## SAUSA300_1716 – FAD-dependent urate hydroxylase HpyO/Asp monooxygenase CreE-like FAD/NAD(P)-binding domain-containing protein, Staphylococcus aureus

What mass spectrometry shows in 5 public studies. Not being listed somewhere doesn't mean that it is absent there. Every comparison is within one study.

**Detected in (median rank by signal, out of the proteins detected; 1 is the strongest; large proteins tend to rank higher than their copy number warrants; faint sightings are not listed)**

- cultured cells; #900 of 1600 (2 studies, 860 to 940)

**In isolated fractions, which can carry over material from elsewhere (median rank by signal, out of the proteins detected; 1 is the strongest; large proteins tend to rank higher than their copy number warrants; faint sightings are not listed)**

- cultured cells, culture medium; #130 of 1400 (1 study)

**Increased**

- cells of Staphylococcus aureus USA300 LAC grown in TSB | 6 h vs 3 h of growth | 1.9× (n=4)
- cells of Staphylococcus aureus USA300 LAC grown in TSB | 16 h vs 3 h of growth | 3.4× (n=4)
- Staphylococcus aureus JE2 (MRSA) cultures grown on agar | growth in milk vs growth on BHI | 2× (n=5)
- Staphylococcus aureus JE2 (MRSA) cultures grown on agar | growth in milk vs growth on bovine serum | 2.3× (n=5)

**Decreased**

- Staphylococcus aureus USA300 LAC wild-type cells grown in TSB | 500 µM 2,2-dipyridyl (6 h) vs untreated | 1.6× (n=3)
- secreted proteins from Staphylococcus aureus USA300 LAC cultures grown in TSB | 6 h vs 3 h of growth | 3.6× (n=4)
- secreted proteins from Staphylococcus aureus USA300 LAC cultures grown in TSB | 16 h vs 3 h of growth | 18× (n=4)